## SNW domain-containing protein 1 (SNW1) in Homo sapiens (entries 1 to 282 of 846)

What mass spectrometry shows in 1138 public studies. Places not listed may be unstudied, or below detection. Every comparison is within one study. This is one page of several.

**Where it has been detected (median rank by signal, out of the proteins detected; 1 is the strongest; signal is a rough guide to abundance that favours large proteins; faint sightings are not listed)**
* HEK293T cells (Homo sapiens with Human immunodeficiency virus 1)	no. 150 of 800 (1 study)
* embryoid bodies	no. 450 of 7200 (1 study)
* HaCaT cells (Homo sapiens with Human alphaherpesvirus 1)	no. 420 of 5800 (1 study)
* BeWo b30 cells	no. 360 of 4000 (1 study)
* NALM-6 cells	no. 510 of 8100 (1 study)
* pericytes (Homo sapiens with Severe acute respiratory syndrome coronavirus 2)	no. 480 of 6500 (1 study)
* GSC456 glioblastoma stem cells	no. 520 of 7000 (1 study)
* KYSE-270 cells	no. 570 of 8300 (1 study)
* SNU-C5 cells (Homo sapiens with Escherichia coli)	no. 600 of 9100 (1 study)
* SNU-C5 cells	no. 560 of 8000 (1 study)
* osteosarcoma cells	no. 540 of 7100 (1 study)
* HEK293T cells (Homo sapiens with Human immunodeficiency virus 2)	no. 190 of 820 (1 study)
* RC-K8 cells	no. 580 of 7800 (1 study)
* giant cell tumor of bone cells	no. 620 of 7000 (1 study)
* pericytes (Homo sapiens with Human immunodeficiency virus 1 with Severe acute respiratory syndrome coronavirus 2)	no. 590 of 6500 (1 study)
* mammary xenograft tumor (Homo sapiens with Mus musculus)	no. 700 of 8100 (1 study)
* HEK293T cells (Homo sapiens with Severe acute respiratory syndrome coronavirus 2)	no. 580 of 5200 (1 study)
* fibroblasts (Homo sapiens with Human betaherpesvirus 5)	no. 690 of 6900 (1 study)
* RD cells (Homo sapiens with Enterovirus A71)	no. 440 of 2600 (1 study)
* embryonic stem cells	no. 740 of 7100 (6 studies, 550 to 2100)
* D283 Med cells	no. 870 of 9600 (1 study)
* TEX cells	no. 730 of 6800 (1 study)
* cultured breast cell line	no. 750 of 6900 (1 study)
* U1 cells (Homo sapiens with Human immunodeficiency virus 1)	no. 720 of 6400 (1 study)
* TIG-3 cells	no. 780 of 6700 (1 study)
* neural progenitor cells	no. 810 of 7300 (3 studies, 810 to 1200)
* astrocytes (Homo sapiens with Human immunodeficiency virus 1 with Severe acute respiratory syndrome coronavirus 2)	no. 710 of 5600 (1 study)
* cervical squamous cell carcinoma cells	no. 770 of 6300 (1 study)
* MelJuSo cells	no. 690 of 5000 (2 studies, 260 to 1100)
* KCNR cells	no. 910 of 8700 (1 study)
* cancer cell lines	no. 810 of 6900 (2 studies, 520 to 1100)
* MAST109 cells	no. 920 of 8700 (1 study)
* hematopoietic stem cells	no. 580 of 3500 (1 study)
* 293T cells (Homo sapiens with Severe acute respiratory syndrome coronavirus 2)	no. 860 of 7600 (1 study)
* Mast97 cells	no. 930 of 8700 (1 study)
* stem cell-derived cerebral organoids	no. 750 of 5600 (1 study)
* neurons	no. 770 of 5800 (1 study)
* MD55A3 cells	no. 890 of 7700 (1 study)
* A549-ACE2 cells	no. 770 of 5700 (3 studies, 500 to 1900)
* T-REx-293 cells	no. 860 of 7100 (2 studies, 850 to 880)
* SCC13 cells	no. 680 of 4400 (1 study)
* chorionic villus	no. 270 of 680 (1 study)
* KBM-7 cells	no. 900 of 7500 (1 study)
* double-positive cells	no. 790 of 5800 (1 study)
* Hs 578T cells	no. 780 of 5600 (2 studies, 580 to 980)
* MDA-MB-231-LM2 cells	no. 780 of 5600 (1 study)
* N/TERT-1 keratinocytes	no. 880 of 6900 (1 study)
* hESC-derived organoids	no. 900 of 7200 (1 study)
* HMC3 cells	no. 970 of 8100 (2 studies, 940 to 990)
* COR-L24 cells	no. 990 of 8500 (1 study)
* BT-20 cells	no. 970 of 8100 (1 study)
* CD34+ hematopoietic stem/progenitor cells	no. 900 of 7000 (1 study)
* stem cell-derived islets	no. 740 of 4700 (1 study)
* LM2 cells	no. 930 of 7400 (1 study)
* medulloblastoma tumor	no. 990 of 8300 (1 study)
* acute myeloid leukemia cells	no. 710 of 4300 (1 study)
* A549-ACE2 cells (Homo sapiens with Severe acute respiratory syndrome coronavirus 2)	no. 820 of 5700 (3 studies, 590 to 1900)
* TT cells	no. 990 of 8100 (1 study)
* 1BR3-hTERT cells	no. 950 of 7400 (1 study)
* iPSC-derived cardioids	no. 750 of 4600 (1 study)
* B-ALL cells	no. 480 of 1800 (1 study)
* bone marrow mesenchymal stem cells	no. 940 of 7100 (1 study)
* H9 embryonic stem cells	no. 760 of 4600 (1 study)
* iPSC-derived neural cells	no. 1000 of 8300 (1 study)
* ERα-CALUX cells	no. 780 of 4700 (1 study)
* LS180 cells	no. 1200 of 11000 (1 study)
* OMM2.5 cells	no. 660 of 3400 (1 study)
* astrocytes (Homo sapiens with Severe acute respiratory syndrome coronavirus 2)	no. 850 of 5600 (1 study)
* OV231 cells	no. 970 of 7200 (1 study)
* NCM460 cells	no. 420 of 1300 (1 study)
* pericytes	no. 920 of 6500 (1 study)
* KM12L4a cells	no. 870 of 5600 (1 study)
* EA.hy926 cells	no. 1000 of 7900 (2 studies, 920 to 1100)
* T-ALL cells	no. 810 of 4800 (2 studies, 770 to 850)
* gastric cancer cell lines	no. 1000 of 7500 (1 study)
* spleen	no. 660 of 3200 (1 study)
* Flp-In T-REx 293 cells	no. 1100 of 8300 (1 study)
* naive pluripotent stem cells	no. 770 of 4300 (1 study)
* induced pluripotent stem cells	no. 1000 of 7200 (19 studies, middle half 880 to 1400)
* peripheral blood leukemia cells	no. 900 of 5600 (3 studies, 850 to 1000)
* MOLT-4 cells	no. 890 of 5600 (2 studies, 660 to 1100)
* SH-SY5Y cells	no. 1000 of 7300 (14 studies, middle half 910 to 1500)
* A2780 cells	no. 940 of 6100 (4 studies, 420 to 1100)
* PEO1 cells	no. 950 of 6300 (1 study)
* peripheral blood AML blasts	no. 900 of 5500 (1 study)
* CD4+ T cells	no. 870 of 5200 (4 studies, 630 to 1200)
* BT-549 cells	no. 930 of 5900 (4 studies, 710 to 2100)
* neural stem cells	no. 1100 of 8400 (2 studies, 970 to 1300)
* HUVEC-CS cells	no. 940 of 5900 (1 study)
* SU.86.86 cells	no. 1100 of 7900 (1 study)
* skin tumor	no. 990 of 6500 (1 study)
* Flp-In 293 cells	no. 1100 of 7700 (1 study)
* RCC4 cells	no. 1000 of 6300 (1 study)
* medulloblastoma	no. 1100 of 7700 (2 studies, 960 to 1300)
* PSN1 cells	no. 1200 of 8900 (1 study)
* luminal progenitor cells	no. 970 of 5800 (1 study)
* RKO cells	no. 920 of 5200 (9 studies, middle half 820 to 1100)
* CuFi-5 cells	no. 780 of 3700 (1 study)
* urothelial cells (Homo sapiens with BK polyomavirus)	no. 1100 of 7500 (1 study)
* telencephalic organoids	no. 990 of 5900 (1 study)
* A549 cells (Homo sapiens with Simian adenovirus Y25 with Severe acute respiratory syndrome coronavirus 2)	no. 1000 of 6400 (1 study)
* OCI-AML2 cells	no. 950 of 5200 (2 studies, 720 to 1200)
* imBMEP-A cells	no. 780 of 3500 (1 study)
* foreskin fibroblasts	no. 1100 of 7200 (1 study)
* Huh7 cells (Homo sapiens with SARS coronavirus)	no. 1100 of 6500 (1 study)
* OV81.2 cells	no. 1100 of 7200 (1 study)
* urothelial cells	no. 1100 of 7500 (1 study)
* NCI-H1568 cells	no. 1100 of 7200 (1 study)
* HEK293 Flp-In cells	no. 1200 of 8400 (1 study)
* PeTa cells	no. 810 of 3700 (1 study)
* 1411H cells	no. 610 of 2100 (1 study)
* OVCAR-3 cells	no. 1200 of 8700 (2 studies, 1200 to 1300)
* renal proximal tubular epithelial cells	no. 1200 of 7500 (1 study)
* A1847 cells	no. 900 of 4400 (1 study)
* HAP1 cells	no. 1100 of 7000 (12 studies, middle half 980 to 1500)
* NBL-S cells	no. 850 of 3900 (1 study)
* tumor	no. 1100 of 6200 (1 study)
* KM12 cells	no. 1000 of 5500 (2 studies, 940 to 1100)
* lung adenocarcinoma cells	no. 1200 of 7100 (2 studies, 270 to 2000)
* mesenchymal stem cells	no. 1100 of 6900 (2 studies, 830 to 1400)
* SK-N-BE(2) cells	no. 1100 of 6600 (2 studies, 880 to 1300)
* trophectoderm-like cells	no. 1300 of 8600 (1 study)
* RH36 cells	no. 900 of 4300 (1 study)
* epithelial cells	no. 740 of 2900 (1 study)
* 143B cells	no. 930 of 4500 (1 study)
* renal proximal tubular epithelial cells (Homo sapiens with BK polyomavirus)	no. 1200 of 7500 (1 study)
* aortic smooth muscle cells	no. 1000 of 5300 (1 study)
* Ewing sarcoma cells	no. 1200 of 7300 (1 study)
* OVCAR-8 cells	no. 1100 of 6000 (3 studies, 840 to 2200)
* T2 cells	no. 960 of 4700 (1 study)
* prostate cancer cells	no. 950 of 4500 (4 studies, 560 to 1300)
* A431 cells	no. 1300 of 7900 (3 studies, 660 to 1600)
* SW480 cells	no. 1200 of 6700 (8 studies, middle half 1000 to 1400)
* 22Rv1 cells	no. 1000 of 5100 (8 studies, middle half 690 to 1300)
* WaGa cells (Homo sapiens with Merkel cell polyomavirus)	no. 920 of 4200 (1 study)
* HEK293T cells	no. 1000 of 5100 (48 studies, middle half 750 to 1400)
* HLE-B3 cells	no. 970 of 4600 (1 study)
* 1321N1 cells	no. 1500 of 11000 (1 study)
* 451Lu cells	no. 900 of 4000 (1 study)
* SKOV3-IP1 cells	no. 1100 of 6300 (1 study)
* JJN-3 cells	no. 1300 of 8400 (1 study)
* HFFF-TERT fibroblasts (Homo sapiens with Human betaherpesvirus 5)	no. 1200 of 7000 (2 studies)
* KG-1a cells	no. 1100 of 6000 (1 study)
* CD34+ bone marrow cells	no. 920 of 4100 (1 study)
* ventricular zone	no. 730 of 2600 (1 study)
* RS4;11 cells	no. 1100 of 5800 (1 study)
* cultured cancer cells	no. 1300 of 8300 (1 study)
* Merkel cell carcinoma xenograft tumor (Homo sapiens with Mus musculus)	no. 1500 of 11000 (1 study)
* PNT1A cells	no. 1100 of 5300 (1 study)
* 293T cells	no. 1100 of 5400 (2 studies, 860 to 1300)
* Ewing sarcoma xenograft tumors (Homo sapiens with Mus musculus)	no. 1100 of 5600 (1 study)
* LNCaP AI cells	no. 1200 of 6700 (1 study)
* MV4-11 cells	no. 1200 of 6300 (6 studies, 710 to 1800)
* breast cell lines	no. 720 of 2300 (1 study)
* Huh7 cells (Homo sapiens with MERS coronavirus)	no. 1200 of 6900 (1 study)
* OMM2.3 cells	no. 850 of 3300 (1 study)
* RPMI-8226 cells	no. 1200 of 6200 (2 studies, 600 to 1700)
* NLF cells	no. 890 of 3600 (1 study)
* UT-7 cells	no. 1100 of 5900 (1 study)
* LP-1 cells	no. 1300 of 8100 (1 study)
* OKF6/TERT1 cells	no. 960 of 4100 (1 study)
* Calu-3 cells	no. 1300 of 7400 (2 studies, 860 to 1700)
* OCI-Ly1 cells	no. 1300 of 7900 (1 study)
* Calu-3 cells (Homo sapiens with Severe acute respiratory syndrome coronavirus 2)	no. 1300 of 7400 (3 studies, 1100 to 1800)
* astrocytes	no. 1100 of 5600 (1 study)
* HaCaT cells	no. 1100 of 4900 (6 studies, 380 to 1500)
* Huh7 cells (Homo sapiens with Severe acute respiratory syndrome coronavirus 2)	no. 1200 of 5900 (2 studies, 980 to 1300)
* proximal tubular epithelial cells	no. 1200 of 6400 (1 study)
* Huh7 cells	no. 1300 of 7000 (12 studies, middle half 980 to 1500)
* iPSC-derived neuronal cells	no. 1300 of 7600 (1 study)
* SK-N-BE(2) cells (Homo sapiens with Human alphaherpesvirus 3)	no. 1100 of 5600 (1 study)
* neuroblastoma cells	no. 790 of 2700 (2 studies, 640 to 940)
* HFFF-TERT fibroblasts	no. 1300 of 6900 (2 studies, 800 to 1700)
* HEK293 cells	no. 1200 of 5900 (49 studies, middle half 800 to 1500)
* CD4+CCR6+ T cells	no. 1100 of 5000 (1 study)
* AMO-1 cells	no. 960 of 3900 (2 studies, 230 to 1700)
* GP2d cells	no. 1200 of 6200 (1 study)
* SK-MEL-239 cells	no. 1100 of 4700 (1 study)
* Jurkat cells	no. 1200 of 5600 (19 studies, middle half 950 to 1500)
* Caco-2 cells (Homo sapiens with Severe acute respiratory syndrome coronavirus 2)	no. 1100 of 5100 (4 studies, 940 to 1300)
* MFM223 and MDA-MB-231 cells	no. 1300 of 6900 (1 study)
* NCI-H1975 cells	no. 1100 of 5500 (2 studies, 880 to 1400)
* ovarian clear cell carcinoma cells	no. 1200 of 6100 (1 study)
* JeKo-1 cells	no. 1200 of 5500 (1 study)
* lentoid bodies	no. 1500 of 8700 (1 study)
* HD-MB03 cells	no. 1000 of 4300 (2 studies, 820 to 1200)
* Ramos cells	no. 1000 of 4500 (5 studies, 870 to 1500)
* HCT116 cells	no. 1100 of 5100 (34 studies, middle half 990 to 1200)
* HL-60 cells	no. 1200 of 5500 (4 studies, 660 to 2200)
* mobilized peripheral blood CD34+ cells	no. 1400 of 8300 (1 study)
* HK-2 cells (Homo sapiens with Severe acute respiratory syndrome coronavirus 2)	no. 1000 of 4300 (1 study)
* H460 cells	no. 1100 of 4800 (2 studies, 840 to 1300)
* AML cells	no. 1200 of 5800 (4 studies, 950 to 2300)
* cerebral organoids	no. 1200 of 5400 (9 studies, middle half 1000 to 1600)
* DAOY cells	no. 1200 of 5900 (2 studies, 710 to 1700)
* SW620 cells	no. 1300 of 6500 (5 studies, 730 to 1500)
* K562 cells	no. 1200 of 5900 (23 studies, middle half 970 to 1500)
* SUM159PT cells	no. 1200 of 5600 (6 studies, 770 to 1600)
* NCI-H23 cells	no. 1200 of 5400 (2 studies, 1100 to 1200)
* HK-2 cells	no. 1100 of 4600 (2 studies)
* BE(2)-C cells	no. 1200 of 5400 (2 studies, 1000 to 1300)
* glioma stem cells	no. 1300 of 7000 (3 studies, 1200 to 1900)
* colon cancer cells	no. 1300 of 6100 (1 study)
* SET-2 cells	no. 1200 of 5900 (1 study)
* SF188 cells	no. 840 of 2800 (1 study)
* iPSC-derived podocytes	no. 940 of 3400 (1 study)
* HFFF-TERT fibroblasts (Homo sapiens with Vaccinia virus)	no. 1300 of 6900 (2 studies, 850 to 1800)
* osteoblasts	no. 1400 of 7100 (1 study)
* SiHa cells (Homo sapiens with Human papillomavirus type 16)	no. 1000 of 3900 (1 study)
* Huh7 xenograft tumor (Homo sapiens with Mus musculus)	no. 1100 of 4400 (1 study)
* cortical plate	no. 820 of 2600 (1 study)
* pancreatic cancer cell lines	no. 960 of 3500 (1 study)
* OCI-AML5 cells	no. 1300 of 5900 (1 study)
* NB4 cells	no. 1200 of 4900 (2 studies, 1100 to 1200)
* A549 cells (Homo sapiens with Human adenovirus C serotype 5)	no. 1200 of 5600 (1 study)
* NCI-H929 cells	no. 1500 of 8500 (1 study)
* leukemic stem/progenitor cells	no. 1500 of 7800 (1 study)
* A431/CCKBR cells	no. 980 of 3500 (1 study)
* U937 cells	no. 1200 of 5400 (6 studies, 670 to 2100)
* KG-1 cells	no. 1300 of 6000 (1 study)
* fibroblasts (Homo sapiens with Murine respirovirus)	no. 1400 of 7300 (1 study)
* RD cells	no. 1500 of 7700 (2 studies, 1100 to 1800)
* SK-BR-3 cells	no. 1300 of 5600 (3 studies, 1200 to 1300)
* lymphoma cell lines	no. 1600 of 9100 (1 study)
* OPM-2 cells	no. 1500 of 8100 (1 study)
* pancreatic cancer cells	no. 1300 of 6300 (3 studies, 960 to 2200)
* HT-1080 cells	no. 1200 of 5000 (5 studies, 990 to 1700)
* IGROV1 cells	no. 1200 of 5200 (1 study)
* BLM cells	no. 1500 of 7700 (1 study)
* HSC-6 cells	no. 970 of 3200 (1 study)
* A549 cells (Homo sapiens with Influenza A virus)	no. 1400 of 7100 (4 studies, 400 to 2800)
* A549-hACE2 cells	no. 1400 of 6700 (1 study)
* induced regulatory T cells	no. 1000 of 3500 (1 study)
* A549-hACE2 cells (Homo sapiens with Severe acute respiratory syndrome coronavirus 2)	no. 1400 of 6700 (1 study)
* Caco-2 cells	no. 1200 of 5200 (5 studies, 900 to 1800)
* ES-2 cells	no. 1200 of 4800 (1 study)
* EGI-1 cells	no. 1300 of 5800 (1 study)
* peripheral blood mononuclear cells	no. 1300 of 5900 (5 studies, 560 to 2300)
* HEL92.1.7 cells	no. 1300 of 5800 (1 study)
* pancreatic neuroendocrine neoplasm	no. 1400 of 7000 (1 study)
* SIG-M5 cells	no. 1300 of 5800 (1 study)
* KM12SM cells	no. 1400 of 6700 (1 study)
* JHOC-5 cells	no. 1400 of 6900 (2 studies, 1400 to 1500)
* A375 cells	no. 1300 of 5900 (14 studies, middle half 1200 to 1500)
* EOL-1 cells	no. 1300 of 5900 (1 study)
* PL-21 cells	no. 1300 of 5700 (1 study)
* regulatory T cells	no. 970 of 3100 (1 study)
* brain endothelial cells	no. 1600 of 8500 (1 study)
* pluripotent stem cells	no. 1300 of 5600 (1 study)
* testis	no. 1100 of 3900 (2 studies, 590 to 1600)
* activated CD4+ T cells	no. 1000 of 3400 (1 study)
* HSMM-C3 cells	no. 1100 of 4100 (1 study)
* KMS-34 cells	no. 1200 of 4700 (1 study)
* A549 cells (Homo sapiens with Influenza B virus)	no. 1300 of 5300 (1 study)
* NIH:OVCAR-3 cells	no. 1200 of 4900 (1 study)
* NCI-H838 cells	no. 990 of 3100 (1 study)
* LNCaP-abl cells	no. 770 of 1900 (1 study)
* OECM-1 cells	no. 1400 of 6700 (1 study)
* fibroblasts	no. 1500 of 6800 (5 studies, 1200 to 3000)
* NB1 cells	no. 1600 of 8300 (2 studies, 1500 to 1800)
* BT-474 cells	no. 1400 of 5800 (4 studies, 830 to 3000)
* pancreas	no. 1400 of 6200 (3 studies, 840 to 3500)
* kidney tubular epithelial cells	no. 1700 of 9200 (1 study)
* iPSC-derived cardiomyocytes	no. 1400 of 6000 (7 studies, 1100 to 4500)
* low-grade serous ovarian carcinoma cell lines	no. 1300 of 5500 (1 study)
* T47D cells	no. 1300 of 5200 (6 studies, 700 to 2500)
* Expi293F cells	no. 1000 of 3400 (1 study)
* K029A cells	no. 1500 of 6600 (1 study)
* CD8+ CAR-T cells	no. 1400 of 6400 (1 study)
* NCI-H1650 cells	no. 1000 of 3300 (1 study)
* kidney endothelial cells	no. 1700 of 8500 (1 study)
* Mono-Mac-6 cells	no. 1400 of 6000 (1 study)
* MM6 cells	no. 1400 of 5900 (1 study)
* melanoma tumor	no. 940 of 2700 (1 study)
* HT-29 cells	no. 1500 of 7100 (6 studies, 900 to 2400)
* MDA-MB-231 cells	no. 1200 of 4500 (37 studies, middle half 1100 to 1700)
* dermal microvascular endothelial cells	no. 1500 of 6700 (2 studies, 950 to 2000)
* IMR-32 cells	no. 1000 of 3200 (1 study)
* NCI-H660 cells	no. 1800 of 9500 (1 study)
* HEL cells	no. 1300 of 5500 (1 study)
* aortic endothelial cells	no. 1700 of 8600 (1 study)
* mesangial cells	no. 1500 of 6800 (1 study)